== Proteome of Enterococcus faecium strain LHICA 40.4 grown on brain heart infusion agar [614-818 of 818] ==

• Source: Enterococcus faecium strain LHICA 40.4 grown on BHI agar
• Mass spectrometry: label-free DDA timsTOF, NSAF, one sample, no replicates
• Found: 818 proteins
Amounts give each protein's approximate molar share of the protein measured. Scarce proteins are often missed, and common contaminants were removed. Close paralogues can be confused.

• WP_038809549.1 (class I SAM-dependent methylt) | 210 ppm
• WP_038809566.1 (glucose PTS transporter subun) | 200 ppm
• WP_002288373.1 (replicative DNA) | 200 ppm
• WP_002295816.1 (DUF896 family p) | 200 ppm
• WP_002290445.1 (50S ribosomal p) | 200 ppm
• WP_002287122.1 (UTP--glucose-1-) | 200 ppm
• WP_002295103.1 (V-type ATP synt) | 200 ppm
• WP_038809715.1 (YicC family protein) | 200 ppm
• WP_002352493.1 (cysteine desulf) | 200 ppm
• WP_038809214.1 (isoleucine--tRNA ligase) | 200 ppm
• WP_002313693.1 (3-deoxy-7-phosp) | 200 ppm
• WP_002318664.1 (L-threonylcarba) | 200 ppm
• WP_002288714.1 (30S ribosomal p) | 200 ppm
• WP_002318857.1 (ribulose-phosphate 3-epimeras) | 200 ppm
• WP_002289003.1 (UDP-N-acetylglu) | 200 ppm
• WP_002288854.1 (MBL fold metall) | 190 ppm
• WP_002288451.1 (UDP-glucose--he) | 190 ppm
• WP_002317074.1 (UDP-N-acetylmur) | 190 ppm
• WP_005876564.1 (response regula) | 190 ppm
• WP_002293995.1 (NUDIX hydrolase) | 190 ppm
• WP_002291218.1 (5-methylthioade) | 180 ppm
• WP_002295457.1 (hypothetical pr) | 180 ppm
• WP_002325125.1 (NUDIX hydrolase) | 180 ppm
• WP_010718300.1 (6-phospho-beta-) | 180 ppm
• WP_002317926.1 (5-methyltetrahydropteroyltrig) | 180 ppm
• WP_038809103.1 (SpaA isopeptide-forming pilin) | 180 ppm
• WP_002288875.1 (dihydroorotase) | 180 ppm
• WP_002326913.1 (tRNA (adenosine(37)-N6)-threo) | 180 ppm
• WP_002293887.1 (tRNA (adenosine) | 170 ppm
• WP_002289675.1 (thymidine kinas) | 170 ppm
• WP_038809488.1 (pyridoxal phosphate-dependent) | 170 ppm
• WP_038809134.1 (DNA starvation/stationary pha) | 170 ppm
• WP_002319650.1 (16S rRNA (adenine(1518)-N(6)/) | 170 ppm
• WP_002293820.1 (exodeoxyribonuc) | 170 ppm
• WP_038809485.1 (phage major capsid protein) | 170 ppm
• WP_002319104.1 (3-dehydroquinate synthase) | 170 ppm
• WP_038809737.1 (peptidylprolyl isomerase) | 170 ppm
• WP_002319196.1 (16S rRNA (uracil(1498)-N(3))-) | 170 ppm
• WP_002375651.1 (FADH(2)-oxidizing methylenete) | 170 ppm
• WP_002303433.1 (hypothetical pr) | 160 ppm
• WP_024634825.1 (zinc ABC transp) | 160 ppm
• WP_002319528.1 (NADH-dependent flavin oxidore) | 160 ppm
• WP_002327770.1 (HDIG domain-con) | 160 ppm
• WP_038809568.1 (ATP-binding cassette domain-c) | 160 ppm
• WP_002296456.1 (ABC transporter) | 160 ppm
• WP_002297139.1 (TIGR00282 famil) | 160 ppm
• WP_002287132.1 (aminoacyl-tRNA) | 160 ppm
• WP_002318543.1 (NAD kinase) | 160 ppm
• WP_002318839.1 (glutamate 5-kinase) | 160 ppm
• WP_002294134.1 (isoprenyl trans) | 160 ppm
• WP_002326912.1 (LacI family DNA-binding trans) | 160 ppm
• WP_038809105.1 (SpaH/EbpB family LPXTG-anchor) | 150 ppm
• WP_002318840.1 (PIN/TRAM domain-containing pr) | 150 ppm
• WP_002289812.1 (Holliday juncti) | 150 ppm
• WP_002299706.1 (formate--tetrah) | 150 ppm
• WP_002321117.1 (HAD family phos) | 150 ppm
• WP_258410464.1 (N-acetylmuramoyl-L-alanine am) | 150 ppm
• WP_002309842.1 (ribose-5-phosph) | 150 ppm
• WP_002318652.1 (serine hydrolase) | 150 ppm
• WP_038809506.1 (DUF1831 domain-containing pro) | 150 ppm
• WP_002318502.1 (DegV family protein) | 150 ppm
• WP_002290060.1 (virulence facto) | 150 ppm
• WP_038809448.1 (F0F1 ATP synthase subunit B [) | 150 ppm
• WP_002287450.1 (dUTP diphosphat) | 140 ppm
• WP_002300048.1 (type 2 isopente) | 140 ppm
• WP_002299695.1 (DUF1273 domain-) | 140 ppm
• WP_002285969.1 (rRNA pseudourid) | 140 ppm
• WP_038809511.1 (tetratricopeptide repeat prot) | 140 ppm
• WP_002330475.1 (dihydropteroate) | 140 ppm
• WP_002289088.1 (replication-ass) | 140 ppm
• WP_038809497.1 (glycerophosphodiester phospho) | 140 ppm
• WP_002295491.1 (16S rRNA (guani) | 140 ppm
• WP_002288025.1 (5-(carboxyamino) | 140 ppm
• WP_002327435.1 (phosphoglucomutase/phosphoman) | 140 ppm
• WP_038809922.1 (excinuclease ABC subunit UvrA) | 140 ppm
• WP_038809200.1 (hypothetical protein) | 130 ppm
• WP_002298126.1 (thymidylate syn) | 130 ppm
• WP_002289849.1 (CYTH domain-con) | 130 ppm
• WP_002295483.1 (inositol monoph) | 130 ppm
• WP_002288584.1 (LTA synthase fa) | 130 ppm
• WP_002289183.1 (class I SAM-dep) | 130 ppm
• WP_002295097.1 (V-type sodium A) | 130 ppm
• WP_002296384.1 (transcriptional) | 130 ppm
• WP_002306552.1 (L-cystine trans) | 130 ppm
• WP_002307290.1 (tRNA uridine-5-) | 130 ppm
• WP_073470520.1 (N-acetylmuramoyl-L-alanine am) | 120 ppm
• WP_002299729.1 (ABC transporter) | 120 ppm
• WP_258410468.1 (hypothetical protein) | 120 ppm
• WP_002294441.1 (D-aspartate lig) | 120 ppm
• WP_038809699.1 (endonuclease MutS2) | 120 ppm
• WP_002296156.1 (kinase/pyrophos) | 120 ppm
• WP_002299664.1 (multidrug efflux ABC transpor) | 120 ppm
• WP_047629425.1 (D-alanine--poly(phosphoribito) | 120 ppm
• WP_002288853.1 (two-component s) | 120 ppm
• WP_002295797.1 (3-hydroxyacyl-A) | 120 ppm
• WP_002327452.1 (4-hydroxy-tetrahydrodipicolin) | 120 ppm
• WP_002319467.1 (YhgE/Pip domain-containing pr) | 110 ppm
• WP_002289265.1 (formate C-acety) | 110 ppm
• WP_002352497.1 (class C sortase) | 110 ppm
• WP_002298470.1 (penicillin-bind) | 110 ppm
• WP_002292768.1 (cell division A) | 110 ppm
• WP_002287896.1 (ribonuclease II) | 110 ppm
• WP_002319153.1 (translation elongation factor) | 110 ppm
• WP_002301230.1 (2,3,4,5-tetrahydropyridine-2,) | 110 ppm
• WP_038809431.1 (primosomal protein DnaI) | 110 ppm
• WP_002288872.1 (aspartate carba) | 110 ppm
• WP_002287058.1 (UDP-N-acetylmur) | 110 ppm
• WP_002293705.1 (response regula) | 110 ppm
• WP_002286342.1 (DUF4811 domain-) | 110 ppm
• WP_002294254.1 (trehalose opero) | 110 ppm
• WP_038809378.1 (amidase) | 100 ppm
• WP_038809921.1 (aspartate racemase) | 100 ppm
• WP_002300050.1 (diphosphomevalo) | 100 ppm
• WP_172436868.1 (alpha/beta fold hydrolase) | 100 ppm
• WP_002299665.1 (multidrug efflu) | 100 ppm
• WP_024635517.1 (RNA methyltrans) | 100 ppm
• WP_002298705.1 (ABC transporter) | 99 ppm
• WP_002288023.1 (adenylosuccinat) | 98 ppm
• WP_002290332.1 (transcription t) | 98 ppm
• WP_002297192.1 (dihydrofolate r) | 98 ppm
• WP_002298980.1 (PDZ domain-cont) | 97 ppm
• WP_038809185.1 (cell wall metabolism sensor h) | 97 ppm
• WP_038809927.1 (SDR family oxidoreductase) | 97 ppm
• WP_163299461.1 (NlpC/P60 family protein) | 95 ppm
• WP_002318782.1 (ABC transporter permease) | 95 ppm
• WP_002318534.1 (FtsX-like permease family pro) | 94 ppm
• WP_002327449.1 (aspartate kinase) | 93 ppm
• WP_038809548.1 (ribosome biogenesis GTPase Yq) | 92 ppm
• WP_038809593.1 (DNA starvation/) | 91 ppm
• WP_038809643.1 (L,D-transpeptidase family pro) | 91 ppm
• WP_002318828.1 (SDR family oxidoreductase) | 90 ppm
• WP_002317941.1 (GNAT family N-acetyltransfera) | 89 ppm
• WP_002297438.1 (single-stranded) | 88 ppm
• WP_038809244.1 (helix-turn-helix domain-conta) | 88 ppm
• WP_038809173.1 (translation initiation factor) | 88 ppm
• WP_002294022.1 (putative basic) | 88 ppm
• WP_047629031.1 (endolytic transglycosylase Ml) | 86 ppm
• WP_002322842.1 (class I SAM-dep) | 86 ppm
• WP_002307176.1 (ArsR family tra) | 86 ppm
• WP_038809230.1 (NUDIX hydrolase) | 85 ppm
• WP_002299726.1 (LysR family tra) | 84 ppm
• WP_002295267.1 (HAMP domain-con) | 84 ppm
• WP_002299711.1 (RluA family pse) | 84 ppm
• WP_002290168.1 (YfcC family pro) | 83 ppm
• WP_038809397.1 (ABC transporter ATP-binding p) | 83 ppm
• WP_002319470.1 (osmoprotectant ABC transporte) | 83 ppm
• WP_080129768.1 (DUF4115 domain-containing pro) | 83 ppm
• WP_002304561.1 (DNA-directed RN) | 82 ppm
• lacC (Tagatose-6-phosphate kinase) | 82 ppm
• WP_002318912.1 (glycosyltransfe) | 80 ppm
• WP_002327758.1 (nucleoside hydrolase) | 78 ppm
• WP_002287134.1 (DRTGG domain-co) | 76 ppm
• WP_038809533.1 (ABC transporter ATP-binding p) | 76 ppm
• WP_002319190.1 (class I SAM-dep) | 76 ppm
• WP_002290081.1 (PFL family prot) | 76 ppm
• WP_038809128.1 (glycosyltransferase family 2) | 75 ppm
• WP_002304556.1 (HD domain-conta) | 74 ppm
• WP_073470522.1 (hypothetical protein) | 74 ppm
• WP_002318718.1 (class A sortase) | 71 ppm
• WP_002288233.1 (phosphomevalona) | 70 ppm
• WP_002319574.1 (lactate oxidase) | 69 ppm
• WP_002319402.1 (CCA tRNA nucleotidyltransfera) | 63 ppm
• WP_002286883.1 (diaminopimelate) | 60 ppm
• WP_002318291.1 (16S rRNA (cytid) | 58 ppm
• WP_002327533.1 (hemolysin family protein) | 58 ppm
• WP_002318504.1 (two-component s) | 58 ppm
• WP_002319141.1 | 56 ppm
• WP_002317699.1 (carbamoyl-phosphate synthase) | 56 ppm
• WP_002318793.1 (U32 family peptidase) | 55 ppm
• WP_002306082.1 (glycoside hydro) | 54 ppm
• WP_038809342.1 (penicillin-binding protein) | 54 ppm
• WP_038809449.1 (ribonuclease R) | 54 ppm
• WP_038809555.1 (signal recognition particle p) | 54 ppm
• WP_038809697.1 (fructose-bisphosphatase class) | 53 ppm
• WP_002299775.1 (tRNA uridine-5-) | 53 ppm
• WP_002297994.1 (16S rRNA (cytos) | 53 ppm
• WP_010829805.1 (LD-carboxypepti) | 53 ppm
• WP_002319563.1 (DHH family phos) | 51 ppm
• WP_038809919.1 (YvcK family protein) | 51 ppm
• WP_002296073.1 (NAD(P)/FAD-depe) | 51 ppm
• WP_002287050.1 (flavocytochrome) | 50 ppm
• WP_002289765.1 (ABC transporter) | 49 ppm
• WP_002307792.1 (gluconokinase) | 49 ppm
• WP_002291191.1 (putative sulfat) | 49 ppm
• WP_002318642.1 (GntR family transcriptional r) | 47 ppm
• WP_002319527.1 (alpha-glucosidase) | 46 ppm
• WP_038809303.1 (ABC transporter permease) | 44 ppm
• WP_002319105.1 (chorismate synthase) | 44 ppm
• WP_002318388.1 (ABC transporter) | 43 ppm
• WP_002319502.1 (tyrosine decarboxylase) | 41 ppm
• WP_038809371.1 (LTA synthase family protein [) | 41 ppm
• WP_038809171.1 (PolC-type DNA polymerase III) | 41 ppm
• WP_002326916.1 (RIP metalloprot) | 40 ppm
• WP_000122610.1 (ISL3 family tra) | 39 ppm
• WP_002307949.1 (LysM peptidogly) | 38 ppm
• WP_002306740.1 (PTS ascorbate t) | 37 ppm
• WP_002318821.1 (glycoside hydrolase family 1) | 36 ppm
• WP_002296521.1 (amino acid ABC) | 34 ppm
• WP_038809416.1 (DNA polymerase III subunit ga) | 29 ppm
• WP_038809202.1 (magnesium-translocating P-typ) | 29 ppm
• WP_038809344.1 (ABC transporter ATP-binding p) | 28 ppm
• WP_038809570.1 (ATP-dependent DNA helicase Re) | 25 ppm
• WP_002319708.1 (DNA helicase Pc) | 23 ppm
• WP_002319644.1 (DNA translocase FtsK) | 21 ppm
• WP_038809482.1 (tape measure protein) | 17 ppm